## Xenopus tropicalis arcn1 Coatomer subunit delta [A0A803JJ66]

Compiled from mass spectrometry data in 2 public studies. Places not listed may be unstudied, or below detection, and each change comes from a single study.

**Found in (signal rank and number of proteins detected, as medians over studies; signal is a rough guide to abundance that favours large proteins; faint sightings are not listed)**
* toe tip with claw; no. 610 of 2100 (1 study)
* back skin; no. 720 of 2100 (1 study)
* embryo; no. 770 of 1900 (1 study)
* toe tip; no. 930 of 2300 (1 study)

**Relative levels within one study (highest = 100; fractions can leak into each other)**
* toe tip with claw 100, back skin 71, toe tip 39

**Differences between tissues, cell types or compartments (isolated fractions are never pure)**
* Xenopus tropicalis | clawless outer toe tips vs back skin | 1.8× lower (n=3)